== Caenorhabditis elegans col-93, COLlagen ==

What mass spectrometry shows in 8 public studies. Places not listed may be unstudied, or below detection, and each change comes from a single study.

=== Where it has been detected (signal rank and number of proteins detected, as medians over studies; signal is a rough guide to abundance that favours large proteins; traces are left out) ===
- larva | #1100 of 3300 (1 study)
- whole body | #1800 of 5100 (3 studies, 620 to 1900)
- whole animal | #1900 of 5500 (2 studies, 1400 to 2500)
- young adult | #3300 of 5400 (1 study)

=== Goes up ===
- whole daf-2(e1370) mutant Caenorhabditis elegans larvae | L3 larvae (exiting dauer) vs dauer larvae | 12-fold (n=3)
- whole adult C. elegans worms | day 5 vs day 1 of adulthood, wild type | 1.8-fold (n=4)

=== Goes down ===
- whole adult Caenorhabditis elegans worms fed E. coli HT115 | tif-1A RNAi vs control RNAi at adult day 12 | 3.1-fold (n=5)
- whole adult Caenorhabditis elegans worms fed E. coli HT115 | adult day 12 vs adult day 2, both control RNAi | 18-fold (n=5)
- whole wild-type Caenorhabditis elegans worms grown on E. coli | metformin (100 mM) vs untreated, in wild-type worms | 2.3-fold (n=3)
- 1-day-old adult Caenorhabditis elegans wild-type worms | cisplatin (300 ug/ml, 6 h) vs untreated | 2.5-fold (n=4)
- 1-day-old adult Caenorhabditis elegans sek-1 mutant worms | cisplatin (300 ug/ml, 6 h) vs untreated, in sek-1 mutants | 2.2-fold (n=4)